**UDP-glucuronic acid decarboxylase 1 (Uxs1) in Mus musculus [Q91XL3]**

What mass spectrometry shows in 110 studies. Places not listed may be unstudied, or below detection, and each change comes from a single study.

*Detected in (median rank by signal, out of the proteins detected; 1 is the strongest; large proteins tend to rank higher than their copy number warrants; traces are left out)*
- mini-oocytes; rank 2000 of 6000 (1 study)
- liver-recruited macrophages; rank 1800 of 4600 (1 study)
- MII oocytes; rank 2100 of 5200 (2 studies, 1600 to 2500)
- pancreatic islets; rank 2700 of 8500 (2 studies, 1700 to 3700)
- oocytes and preimplantation embryos; rank 1500 of 2600 (1 study)
- late 1-cell embryo; rank 2200 of 5200 (2 studies, 1900 to 2500)
- full-grown oocytes; rank 1900 of 3800 (2 studies, 1800 to 2100)
- NSC-34 cells; rank 2500 of 6300 (1 study)
- late 2-cell embryo; rank 2300 of 5200 (2 studies, 2000 to 2600)
- C2C12 myotubes; rank 2300 of 5300 (2 studies, 1300 to 3400)
- spermatocytes; rank 2800 of 7000 (1 study)
- NCU10K cells; rank 2000 of 3600 (1 study)
- spinal cord stem cell cultures; rank 3100 of 7700 (1 study)
- podocytes; rank 3100 of 7400 (1 study)
- hepatoma cells; rank 3500 of 8600 (1 study)
- pericytes; rank 2700 of 5000 (1 study)
- Hepa 1-6 cells; rank 3400 of 7800 (1 study)
- spinal cord neural stem cells; rank 2800 of 5400 (1 study)
- primary myoblasts; rank 2500 of 4100 (1 study)
- peritoneal macrophages; rank 3400 of 6800 (1 study)
- round spermatids; rank 3400 of 7000 (1 study)
- Hoxb8 progenitor cells; rank 2900 of 4800 (1 study)
- C2C12 cells; rank 3600 of 7200 (1 study)
- colon epithelium (Mus musculus with Citrobacter rodentium); rank 3500 of 6300 (1 study)
- pancreatic cancer organoids; rank 3200 of 5100 (1 study)
- embryonic fibroblasts; rank 3700 of 6800 (11 studies, middle half 3100 to 4300)
- testis; rank 3900 of 7800 (4 studies, 3100 to 5700)
- Th2 cells; rank 3800 of 7200 (1 study)
- colon epithelial cells; rank 4000 of 7700 (1 study)
- spermatogonia; rank 3500 of 5900 (2 studies, 2900 to 4200)
- MutuDC cells; rank 3700 of 6400 (1 study)
- BV-2 cells; rank 4200 of 8100 (1 study)
- cortical neurons; rank 4300 of 8600 (1 study)
- brain endothelial cells; rank 4000 of 7200 (1 study)
- primary neurons; rank 4500 of 9200 (1 study)
- lung fibroblasts; rank 4000 of 7100 (1 study)
- NIH-3T3 cells; rank 3900 of 6800 (2 studies, 3900 to 4000)
- Neuro-2a cells; rank 4100 of 7200 (2 studies, 3900 to 4300)
- B16-F10 cells; rank 4100 of 7400 (1 study)
- mast cells; rank 4100 of 6600 (1 study)
- cytotoxic T cells; rank 4000 of 6300 (2 studies, 3900 to 4000)
- MIN6 cells; rank 4600 of 8300 (1 study)
- J774A.1 cells; rank 3900 of 5900 (1 study)
- N9 microglia; rank 4100 of 6300 (1 study)
- embryonic stem cells; rank 4300 of 7000 (4 studies, 2400 to 5000)
- cortical astrocytes; rank 4200 of 6500 (1 study)
- CD8+ T cells; rank 4400 of 7100 (5 studies, 3800 to 5300)
- hematopoietic progenitor cells; rank 4300 of 6600 (1 study)
- splenic red pulp macrophages; rank 4500 of 6400 (1 study)
- dorsal root ganglion; rank 5200 of 8800 (2 studies, 5000 to 5400)
- lymph node T cells; rank 4700 of 7000 (1 study)
- IMG microglial cells; rank 5000 of 7700 (2 studies, 4700 to 5400)
- ML-1 cells; rank 4900 of 7000 (1 study)
- intestinal epithelial cells; rank 5000 of 7300 (1 study)
- blood progenitor cells; rank 5300 of 8300 (1 study)
- pancreatic cancer cells; rank 4900 of 7100 (1 study)
- fibroblasts; rank 5300 of 7900 (1 study)
- liver; rank 5100 of 7400 (5 studies, 3000 to 6500)
- posterior presomitic mesoderm; rank 5300 of 7800 (1 study)
- B cells; rank 5200 of 7500 (1 study)
- kidney; rank 6200 of 11000 (1 study)
- anterior presomitic mesoderm; rank 5300 of 7500 (1 study)
- colon; rank 6000 of 8800 (1 study)
- glomeruli; rank 6500 of 9700 (1 study)
- brain; rank 7000 of 11000 (1 study)

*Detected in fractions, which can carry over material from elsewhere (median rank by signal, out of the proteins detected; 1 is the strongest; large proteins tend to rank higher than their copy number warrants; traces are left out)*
- placenta, extracellular vesicles; rank 220 of 1200 (1 study)
- reprogrammed hepatocytes, culture medium; rank 380 of 1700 (1 study)
- B16-F10 cells, protein aggregates; rank 360 of 1400 (1 study)
- brain endothelial cells, culture medium; rank 450 of 2000 (1 study)
- B16-F10 cells, extracellular vesicles; rank 410 of 1500 (1 study)
- 8661 pancreatic cancer cells, culture medium; rank 620 of 2600 (1 study)
- dermal microvascular endothelial cells, extracellular vesicles; rank 880 of 3300 (1 study)

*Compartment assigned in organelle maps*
- Golgi apparatus; kidney

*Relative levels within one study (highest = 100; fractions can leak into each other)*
- MII oocytes 100, late 1-cell embryo 84, late 2-cell embryo 77, 4-cell embryo 63, down to blastocyst 36
- BV-2 cells 100, cultured microglia 42, microglia 35
- fractions of 4T1 cells: small extracellular vesicles 100, motile vesicles 62, 2800 g pellet 36, blebbisomes 22, down to large extracellular vesicles 22

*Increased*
- primary B cells from mouse lymph nodes; activated vs naive: quantified only in Activated control (n=3)
- B cells purified from lymph nodes of adult C57BL/6 mice; anti-CD40 + IL-4 (40 h) vs naive: quantified only in CD40 + IL-4 (n=3)
- B cells purified from lymph nodes of adult C57BL/6 mice; anti-IgM (40 h) vs naive: quantified only in IgM (n=3)
- B cells purified from lymph nodes of adult C57BL/6 mice; anti-IgM + anti-CD40 (40 h) vs naive: quantified only in IgM + CD40 (n=3)
- B cells purified from lymph nodes of adult C57BL/6 mice; anti-IgM + anti-CD40 + IL-4 (40 h) vs naive: quantified only in IgM + CD40 + IL-4 (n=3)
- B cells purified from lymph nodes of adult C57BL/6 mice; anti-IgM + IL-4 (40 h) vs naive: quantified only in IgM + IL-4 (n=3)
- primary CD4+ T cells from mice transduced with an empty vector; CD3/CD28 activation for 24 h vs non-stimulated, empty vector: 2x (n=4)
- primary CD4+ T cells from mice transduced with an empty vector; CD3/CD28 activation for 48 h vs non-stimulated, empty vector: 2.9x (n=4)
- CD8+ T cells from wild-type mice; CD3/CD28 stimulation for 48 h vs not stimulated, Foxk1 knockout: 3.7x (n=4)
- conditioned Opti-MEM medium (secretome) of doxycycline-induced Cas9 mouse embryonic fibroblasts; Dmxl1 and Dmxl2 double knockout vs control sgRNA: 5.8x (n=5)
- livers of adult female mice after 24 h fasting; hepatocyte Tsc1 knockout with RagA GTP vs wild type: 2.1x (n=4)
- cytoplasmic fraction of livers from 3-month-old C57BL/6 mice; hepatocyte-specific Atg7 knockout vs control: 5.7x
- cytoplasmic fraction of livers from 3-month-old C57BL/6 mice; hepatocyte Atg7 knockout with p62 S351A vs control: 2.6x
- cytoplasmic fraction of livers from 3-month-old C57BL/6 mice; hepatocyte Atg7 knockout with p62 T352A vs control: 3.3x
- matrix vesicles isolated from extracellular matrix of MC3T3-E1 mouse osteoblast cultures; day 21 vs day 7 of osteogenic differentiation: 1.8x (n=3)
- oocytes isolated from mouse ovaries; postnatal day 5 vs day 2: 4x (n=6)
- serum-free conditioned medium of mouse RAW264.7 macrophage cells; DMXAA (4 h) vs DMSO: 1.6x (n=3)
- sorted male germ cells from mouse testis; zygotene vs leptotene spermatocytes: 2.2x (n=3)
- sorted male germ cells from mouse testis; early diplotene vs late pachytene spermatocytes: 2x (n=3)
- murine T cells; hypoxia vs normoxia, wild type: 2.1x (n=4)

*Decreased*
- secreted proteins in concentrated culture supernatant of mouse 9091 pancreatic cancer cells; trametinib plus nintedanib (3 days) vs untreated: 10x (n=3)
- secreted proteins in concentrated culture supernatant of mouse 9091 pancreatic cancer cells; trametinib plus nintedanib (7 days) vs untreated: 6.2x (n=3)
- splenic CD23+ B cells from mice, purified and stimulated in vitro; TLR9 ligand added vs none, in wild-type B cells stimulated with anti-IgM and anti-CD40: 1.4x (n=4)
- splenic CD23+ B cells from mice, purified and stimulated in vitro; TLR9 ligand added vs none, in Rock1 knockout B cells stimulated with anti-IgM and anti-CD40: 1.5x (n=4)
- medium conditioned for 24 h by gonadal white adipose tissue adipocytes from high-fat-diet-fed mice; medium from Atg7 knockout adipocytes vs medium from wild type adipocytes, both on high-fat diet: 1.7x (n=4)
- mouse kidney medullary (KM) cells; ethanol vs untreated, in Bbs4 knockout cells: quantified only in Bbs4 KO untreated (n=3)
- cytoplasmic fraction of livers from 3-month-old C57BL/6 mice; p62 S351A knock-in vs p62 wild type, both with hepatocyte Atg7 knockout: 2.2x
- cytoplasmic fraction of livers from 3-month-old C57BL/6 mice; p62 T352A knock-in vs p62 wild type, both with hepatocyte Atg7 knockout: 2.8x
- mouse macrophages in culture; Neisseria OMVs (50 µg/mL, 24 h) vs PBS: 1.5x (n=3)
- allograft tumors of mouse melanoma cells grown in C57BL/6 mice; Ndufs4 knockout vs non-targeting control: 1.5x (n=4)
- oocytes isolated from mouse ovaries; postnatal day 15 vs day 10: 1.8x (n=6)
- primary hepatocytes isolated from liver of adult male C57BL/6NTac mice and 2D-cultured vs liver of adult male C57BL/6NTac mice; 24 h 2D culture of primary hepatocytes vs whole liver: 2.5x (n=8)

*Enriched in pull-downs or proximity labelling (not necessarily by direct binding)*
- biotin-phenol proximity-labeled streptavidin pull-downs from AAV-infected primary mouse cortical neurons; APEX2-CDK3 proximity labeling vs control AAV: 3.6x (n=3)

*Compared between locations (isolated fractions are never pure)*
- extracellular vesicles from mouse 4T1 breast cancer cells; MoVes vs large EVs: 2.4x higher (n=3)
- Mus musculus nuclear extract; kidney vs liver, ZT4: 2.1x higher (n=3)
- Mus musculus nuclear extract; kidney vs liver, ZT10: 2.3x higher (n=3)